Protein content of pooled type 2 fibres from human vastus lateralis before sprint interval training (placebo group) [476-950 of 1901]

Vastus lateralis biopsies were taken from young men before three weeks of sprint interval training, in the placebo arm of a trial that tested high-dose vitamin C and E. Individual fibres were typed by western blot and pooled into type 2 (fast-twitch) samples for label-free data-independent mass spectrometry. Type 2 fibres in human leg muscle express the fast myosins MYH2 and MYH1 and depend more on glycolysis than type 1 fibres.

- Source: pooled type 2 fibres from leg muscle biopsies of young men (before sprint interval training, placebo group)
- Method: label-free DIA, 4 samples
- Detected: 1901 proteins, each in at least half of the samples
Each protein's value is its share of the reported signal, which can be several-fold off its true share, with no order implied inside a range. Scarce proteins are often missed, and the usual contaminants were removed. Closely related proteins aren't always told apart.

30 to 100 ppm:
Symbol	Protein id
A1BG	P04217
AAMDC	Q9H7C9
ABHD10	Q9NUJ1
ABHD14B	Q96IU4
ACAA1	P09110
ACAA2	P42765
ACADS	P16219
ACP1	P24666
ACSL3	O95573
ACTR1A	P61163
ACY1	Q03154
ADH1B	P00325
ADH5	P11766
AFG3L2	Q9Y4W6
AGMAT	Q9BSE5
AHCY	P23526
AHCYL1	O43865
AIMP1	Q12904
AKR7A2	O43488
ALAD	P13716
ALDH1A1	P00352
ALDH1B1	P30837
ALDH1L1	O75891
ALDH2	P05091
ALDH3A2	P51648
ALDH4A1	P30038
ALDH9A1	P49189
ANK1	P16157
ANP32A	P39687
ANXA1	P04083
ANXA11	P50995
ANXA3	P12429
ANXA7	P20073
AP2A1	O95782
APEH	P13798
APOB	P04114
APOC3	P02656
APOO	Q9BUR5
ARF3/ARF1	P61204
ARHGDIA	P52565
ARPC5L	Q9BPX5
ASPA	P45381
ASPH	Q12797
ASPN	Q9BXN1
ATAD1	Q8NBU5
ATAD3A	Q9NVI7
ATP1B1	P05026
ATP2A2	P16615
ATP5MG	O75964
ATP5MK	Q96IX5
AZGP1	P25311
BANF1	O75531
BCL2L13	Q9BXK5
BLMH	Q13867
BLVRA	P53004
BOLA2	Q9H3K6
BPGM	P07738
C11orf54	Q9H0W9
C1QBP	Q07021
C3	P01024
CAMK2B	Q13554
CAMK2D	Q13557
CAMK2G	Q13555
CAND2	O75155
CANX	P27824
CAPN2	P17655
CAPN3	P20807
CAPNS1	P04632
CAPZA1	P52907
CARD19	Q96LW7
CARNS1	A5YM72
CAST	P20810
CCDC124	Q96CT7
CCT2	P78371
CCT3	P49368
CCT4	P50991
CCT6A	P40227
CCT7	Q99832
CCT8	P50990
CDC37	Q16543
CIRBP	Q14011
CLIC5	Q9NZA1
CLPB	Q9H078
CLPP	Q16740
CLTC	Q00610
CMPK1	P30085
CNDP2	Q96KP4
COL15A1	P39059
COL3A1	P02461
COMT	P21964
COPS2	P61201
COPS3	Q9UNS2
COPS8	Q99627
COQ10A	Q96MF6
COQ3	Q9NZJ6
COQ6	Q9Y2Z9
COQ7	Q99807
CORO6	Q6QEF8
COX6A2	Q02221
CP	P00450
CPT2	P23786
CRKL	P46109
CRYZ	Q08257
CSNK2A1/CSNK2A3	P68400
CUL4A	Q13619
CUL5	Q93034
CUTC	Q9NTM9
CYB5A	P00167
CYRIB	Q9NUQ9
CZIB	Q9NWV4
DAG1	Q14118
DARS1	P14868
DCTN2	Q13561
DDAH1	O94760
DDT	P30046
DDX1	Q92499
DDX39B	Q13838
DDX3X	O00571
DEPTOR	Q8TB45
DGLUCY	Q7Z3D6
DHRS7	Q9Y394
DHRS7C	A6NNS2
DISP3	Q9P2K9
DNAJC11	Q9NVH1
DNM1L	O00429
DNM2	P50570
DPYSL2	Q16555
DPYSL3	Q14195
DSP	P15924
ECI2	O75521
ECPAS	Q5VYK3
EEF1A1/EEF1A1P5	P68104
EEF1B2	P24534
EHD1	Q9H4M9
EHD2	Q9NZN4
EIF1	P41567
EIF2B3	Q9NR50
EIF3G	O75821
EIF3L	Q9Y262
EIF4H	Q15056
ELOB	Q15370
ELOC	Q15369
ENDOG	Q14249
EPM2A	O95278
EPRS1	P07814
ETFB	P38117
FABP5	Q01469
FECH	P22830
FERMT2	Q96AC1
FKBP1A	P62942
FKBP5	Q13451
FLNB	O75369
FN1	P02751
FN3K	Q9H479
FNTA	P49354
FSD2	A1L4K1
FTL	P02792
FXR1	P51114
GANAB	Q14697
GC	P02774
GLRX	P35754
GLUD1	P00367
GNPDA1	P46926
GOLGB1	Q14789
GPD1L	Q8N335
GPX1	P07203
GPX4	P36969
GRB2	P62993
GRSF1	Q12849
GSPT1	P15170
GSR	P00390
GSTT1	P30711
H1-0	P07305
H2AC4/H2AC11/H2AC7/…	P04908
H2BC12/H2BC12L/H2BC5/…	O60814
H4C1	P62805
HDDC2	Q7Z4H3
HDGF	P51858
HIBCH	Q6NVY1
HLA-DRB1	P01911
HMOX2	P30519
HNRNPA1	P09651
HNRNPA2B1	P22626
HNRNPC	P07910
HNRNPD	Q14103
HNRNPH2	P55795
HNRNPK	P61978
HPRT1	P00492
HRG	P04196
HSD17B4	P51659
HSP90B1	P14625
HSPA4	P34932
IARS2	Q9NSE4
IDE	P14735
IDH1	O75874
IDH3B	O43837
IDH3G	P51553
IGHG3	P01860
IGHG4	P01861
IGHM	P01871
IGKV4-1	P06312
IGLC2/IGLC3	P0DOY2
IGLV3-21	P80748
IMPA1	P29218
IMPDH2	P12268
IPO5	O00410
IPO7	O95373
ISOC1	Q96CN7
ITGB1	P05556
ITIH1	P19827
ITIH2	P19823
JPH1	Q9HDC5
JPH2	Q9BR39
JSRP1	Q96MG2
JUP	P14923
KARS1	Q15046
KPNB1	Q14974
LAMB1	P07942
LAMB2	P55268
LAP3	P28838
LDHB	P07195
LMNB2	Q03252
LMOD3	Q0VAK6
LONP1	P36776
LRPPRC	P42704
LUM	P51884
MAP2K2	P36507
MAP3K20	Q9NYL2
MAPK1	P28482
MAPK12	P53778
MAT2A	P31153
MCTS1	Q9ULC4
ME1	P48163
MECR	Q9BV79
MIF	P14174
MLIP	Q5VWP3
MPI	P34949
MPST	P25325
MRPL13	Q9BYD1
MRPS35	P82673
MSN	P26038
MT-CO1	P00395
MT-ND1	P03886
MT-ND4	P03905
MTCH2	Q9Y6C9
MTX2	O75431
MYH14	Q7Z406
MYH6	P13533
MYL4	P12829
MYL6	P60660
MYL6B	P14649
MYL9	P24844
MYO1C	O00159
MYPN	Q86TC9
NAGK	Q9UJ70
NAP1L4	Q99733
NAPA	P54920
NARS1	O43776
NAXD	Q8IW45
NAXE	Q8NCW5
NDUFA11	Q86Y39
NDUFA2	O43678
NDUFA4	O00483
NDUFA6	P56556
NDUFAB1	O14561
NDUFAF4	Q9P032
NDUFB3	O43676
NDUFB4	O95168
NDUFC2	O95298
NDUFS5	O43920
NDUFS6	O75380
NDUFS7	O75251
NEXN	Q0ZGT2
NIBAN1	Q9BZQ8
NID2	Q14112
NIF3L1	Q9GZT8
NIT2	Q9NQR4
NPEPL1	Q8NDH3
NPLOC4	Q8TAT6
NPM1	P06748
NQO2	P16083
NSFL1C	Q9UNZ2
NT5C	Q8TCD5
NUTF2	P61970
OCIAD1	Q9NX40
OLA1	Q9NTK5
OPA1	O60313
ORM2	P19652
OXSR1	O95747
PABPC4	Q13310
PAFAH1B1	P43034
PAFAH1B2	P68402
PARVB	Q9HBI1
PBXIP1	Q96AQ6
PCBD1	P61457
PCBP1	Q15365
PCYOX1	Q9UHG3
PCYT1A	P49585
PDAP1	Q13442
PDCD5	O14737
PDCD6IP	Q8WUM4
PDCL3	Q9H2J4
PDHX	O00330
PDIA3	P30101
PDIA6	Q15084
PEPD	P12955
PERM1	Q5SV97
PFN1	P07737
PFN2	P35080
PGD	P52209
PGM5	Q15124
PGP	A6NDG6
PGRMC2	O15173
PHYKPL	Q8IUZ5
PIN1	Q13526
PLCD4	Q9BRC7
PLIN4	Q96Q06
PLN	P26678
PNPO	Q9NVS9
PPA1	Q15181
PPP1R2	P41236
PPP2CA	P67775
PPP3CB	P16298
PRDX4	Q13162
PRELP	P51888
PRKAA2	P54646
PRKAB2	O43741
PRPS1	P60891
PRPSAP2	O60256
PRR33	A8MZF0
PSMA1	P25786
PSMA2	P25787
PSMA3	P25788
PSMA4	P25789
PSMA5	P28066
PSMA7	O14818
PSMB1	P20618
PSMB2	P49721
PSMB3	P49720
PSMB4	P28070
PSMB5	P28074
PSMC2	P35998
PSMC5	P62195
PSMC6	P62333
PSMD1	Q99460
PSMD10	O75832
PSMD11	O00231
PSMD13	Q9UNM6
PSMD2	Q13200
PSMD3	O43242
PSMD7	P51665
PSMD8	P48556
PTGES3	Q15185
PTGR2	Q8N8N7
PUDP	Q08623
PURA	Q00577
QARS1	P47897
RAB10	P61026
RAB11B	Q15907
RAB1B	Q9H0U4
RAB21	Q9UL25
RAB2A	P61019
RAB7A	P51149
RAC1	P63000
RACK1	P63244
RBM3	P98179
RNF123	Q5XPI4
RNF213	Q63HN8
RNH1	P13489
RNPEP	Q9H4A4
RPL10A	P62906
RPL12	P30050
RPL23A	P62750
RPN1	P04843
RPN2	P04844
RPS10	P46783
RPS12	P25398
RPS13	P62277
RPS15A	P62244
RPS17	P08708
RPS20	P60866
RPS21	P63220
RPS3	P23396
RPS7	P62081
RPSA	P08865
RTCB	Q9Y3I0
RTRAF	Q9Y224
S100A10	P60903
S100A13	Q99584
S100A4	P26447
SAR1A	Q9NR31
SBDS	Q9Y3A5
SCCPDH	Q8NBX0
SCO1	O75880
SCP2	P22307
SCRN2	Q96FV2
SCRN3	Q0VDG4
SDHC	Q99643
SEC31A	O94979
SERPINA3	P01011
SERPINB1	P30740
SERPINB6	P35237
SERPING1	P05155
SGCA	Q16586
SGCB	Q16585
SGCG	Q13326
SIRT5	Q9NXA8
SLC16A1	P53985
SLC25A20	O43772
SLC25A6	P12236
SLC2A1	P11166
SLIRP	Q9GZT3
SLMAP	Q14BN4
SMTNL2	Q2TAL5
SNTA1	Q13424
SNTB1	Q13884
SPTAN1	Q13813
SPTBN1	Q01082
SRSF1	Q07955
SRSF7	Q16629
SSBP1	Q04837
ST13	P50502
STAC3	Q96MF2
STIM1	Q13586
STIP1	P31948
STRAP	Q9Y3F4
SYNJ2BP	P57105
SYNPO	Q8N3V7
TAGLN2	P37802
TBCA	O75347
TCP1	P17987
TECR	Q9NZ01
TGFBI	Q15582
TINAGL1	Q9GZM7
TIPRL	O75663
TLN1	Q9Y490
TMEM109	Q9BVC6
TMEM143	Q96AN5
TMEM38A	Q9H6F2
TMEM43	Q9BTV4
TMOD1	P28289
TMT1A	Q9H8H3
TNS1	Q9HBL0
TOLLIP	Q9H0E2
TOM1	O60784
TPP1	O14773
TPSB2/TPSAB1	P20231
TRAP1	Q12931
TRDN	Q13061
TRIM54	Q9BYV2
TRIP10	Q15642
TSN	Q15631
TST	Q16762
TUBA1A	Q71U36
TUBA8	Q9NY65
TUBB6	Q9BUF5
TXLNB	Q8N3L3
TXNDC17	Q9BRA2
UBE2D1/UBE2D4	P51668
UBE2G1	P62253
UBE2I	P63279
UBE2K	P61086
UBE2M	P61081
UBE2V2	Q15819
UBE3C	Q15386
UCHL1	P09936
UCHL3	P15374
UNC45B	Q8IWX7
USP14	P54578
USP17L1	Q7RTZ2
VPS13A	Q96RL7
VPS4A	Q9UN37
VTN	P04004
YBX3	P16989
YWHAZ	P63104